## Calponin-3 (Cnn3) in Rattus norvegicus

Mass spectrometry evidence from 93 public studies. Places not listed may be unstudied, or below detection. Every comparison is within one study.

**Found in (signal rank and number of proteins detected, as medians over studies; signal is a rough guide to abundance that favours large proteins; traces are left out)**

• bone marrow mesenchymal stromal cells: rank 210 of 7300 (1 study)
• ependymal cells: rank 87 of 1100 (1 study)
• ovary: rank 130 of 2400 (1 study)
• glomerulus: rank 320 of 6200 (1 study)
• cardiac fibroblasts: rank 250 of 2800 (1 study)
• lung: rank 400 of 5100 (3 studies, 320 to 480)
• heart primordium: rank 520 of 7200 (1 study)
• Sertoli cells: rank 480 of 4400 (1 study)
• astrocytes: rank 360 of 2200 (2 studies, 130 to 590)
• cardiomyocytes: rank 510 of 4000 (3 studies, 340 to 790)
• kidney tubules: rank 670 of 5900 (1 study)
• primitive heart tube: rank 780 of 7100 (1 study)
• INS-1 cells: rank 680 of 5000 (1 study)
• cortical neurons: rank 660 of 4700 (1 study)
• INS-1 832/13 cells: rank 560 of 3200 (1 study)
• neurointermediate lobe of pituitary: rank 860 of 7400 (2 studies, 590 to 1100)
• spleen: rank 560 of 2600 (1 study)
• RCS cells: rank 650 of 3400 (1 study)
• trigeminal ganglion: rank 800 of 4800 (1 study)
• C6 cells: rank 330 of 770 (1 study)
• medial amygdala: rank 810 of 4500 (1 study)
• cerebral cortex: rank 760 of 3900 (1 study)
• kidney: rank 870 of 4000 (6 studies, 500 to 900)
• R28 cells: rank 970 of 4200 (1 study)
• cardiomyocyte-neuron co-culture: rank 740 of 2500 (1 study)
• frontal cortex: rank 1200 of 5800 (2 studies, 1100 to 1300)
• lateral septum: rank 1000 of 3800 (1 study)
• spinal cord: rank 1300 of 5500 (4 studies, 550 to 1800)
• nucleus accumbens: rank 1300 of 5900 (2 studies, 660 to 2000)
• INS-1E cells: rank 1400 of 6300 (2 studies, 940 to 1800)
• cerebellar white matter: rank 1300 of 4900 (1 study)
• oligodendrocyte precursor cells: rank 1100 of 3400 (1 study)
• hippocampus: rank 1200 of 4400 (9 studies, middle half 1100 to 1400)
• thymus: rank 1200 of 3800 (1 study)
• liver: rank 1200 of 3300 (13 studies, middle half 1000 to 1600)
• left ventricle: rank 1500 of 5400 (1 study)
• left atrium: rank 1600 of 5600 (1 study)
• neocortex: rank 1300 of 3300 (1 study)
• atrial cardiomyocytes: rank 1500 of 4400 (1 study)
• right ventricle: rank 1700 of 5300 (1 study)
• brain: rank 1300 of 3200 (9 studies, middle half 1000 to 1500)
• right atrium: rank 1800 of 5700 (1 study)
• heart left ventricle: rank 1400 of 3300 (4 studies, 860 to 2000)
• visual cortex: rank 1100 of 1900 (1 study)
• PC12 cells: rank 1500 of 3600 (3 studies, 1000 to 2100)
• skeletal muscle: rank 1300 of 2600 (2 studies, 1100 to 1500)
• cochlea: rank 1100 of 2000 (1 study)
• cerebellum molecular layer: rank 1800 of 5100 (1 study)
• spinal dorsal horn: rank 1100 of 1700 (1 study)
• submandibular gland: rank 1800 of 4700 (1 study)
• primary hepatocytes: rank 1200 of 2200 (1 study)
• heart ventricle: rank 1200 of 2100 (1 study)
• heart: rank 1800 of 4400 (7 studies, 760 to 2900)
• cultured neuronal cells: rank 2500 of 6300 (1 study)
• testis: rank 1800 of 3000 (4 studies, 1700 to 3200)
• prostate: rank 2200 of 3900 (1 study)
• medial prefrontal cortex: rank 2500 of 4500 (1 study)

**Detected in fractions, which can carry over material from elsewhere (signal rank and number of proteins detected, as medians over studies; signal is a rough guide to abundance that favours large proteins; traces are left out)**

• cardiomyocytes, membranes and myofilaments: rank 320 of 1500 (1 study)
• L6 myoblasts, membranes: rank 660 of 6200 (1 study)
• juxtamedullary renal cortex, depleted of abundant proteins: rank 430 of 1500 (1 study)
• outer renal cortex, depleted of abundant proteins: rank 430 of 1500 (1 study)
• right ventricle, mitochondria: rank 600 of 2500 (1 study)
• INS-1E cells, cytoplasm: rank 1100 of 6800 (1 study)
• hippocampus, synaptoneurosomes: rank 980 of 3800 (1 study)
• frontal cortex, synaptosomes: rank 1500 of 6700 (1 study)

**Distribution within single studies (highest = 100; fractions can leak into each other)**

• lung 100, kidney 80, liver 44, spleen 44, down to testis 7
• lung 100, kidney 63, skeletal muscle 23, testis 9
• fractions of INS-1E cells: cytoplasm 100, whole 45, nucleus 6, membranes 5

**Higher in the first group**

• right cerebral cortex of adult rats; MCAO with 7 days reperfusion vs sham: 1.7-fold (n=4)
• right cerebral cortex of adult rats; MCAO with 14 days reperfusion vs sham: 2.1-fold (n=4)
• hippocampus of young (1.5-month-old) male rats; NHE6 knockout vs wild type: 2.1-fold (n=7)
• hippocampus of 8.5-month-old male rats; NHE6 knockout vs wild type: 2.2-fold (n=7)
• neonatal rat ventricular myocytes in culture; Tbx18 transduction vs GFP transduction: 2.3-fold (n=5)

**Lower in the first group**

• angiotumoroids of primary rat breast tumor cells co-cultured with adipose-derived microvascular fragments in low-attachment culture vs spheroids of rat adipose-derived microvascular fragments grown in low-attachment culture; angiotumoroid (tumor cells plus microvascular fragments) vs microvascular fragment spheroid: 1.7-fold (n=4)
• primary cells from DMBA-induced mammary tumours of female Wistar rats, expanded in culture; 3D spheroid culture vs 2D monolayer culture: 1.6-fold (n=5)

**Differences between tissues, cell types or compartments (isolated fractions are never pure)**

• Rattus norvegicus; C6 glioma cells vs astrocytes: 3.1-fold lower (n=11)
• Rattus norvegicus; cardiac fibroblasts vs cardiomyocytes: 1.9-fold higher (n=3)
• Rattus norvegicus INS-1E cells; cytoplasm vs total lysate: 1.7-fold higher (n=3)
• Rattus norvegicus INS-1E cells; membrane fraction vs total lysate: 12-fold lower (n=3)
• Rattus norvegicus INS-1E cells; nucleus vs total lysate: 7.5-fold lower (n=3)
• Rattus norvegicus; tubules vs glomeruli, after ex vivo perifusion: 2.2-fold lower (n=3)
• Rattus norvegicus; leg muscle vs kidney: 2.6-fold lower (n=4)
• Rattus norvegicus; testis vs liver, both fresh frozen: 2.6-fold lower (n=4)
• Rattus norvegicus; testis vs kidney: 7.3-fold lower (n=4)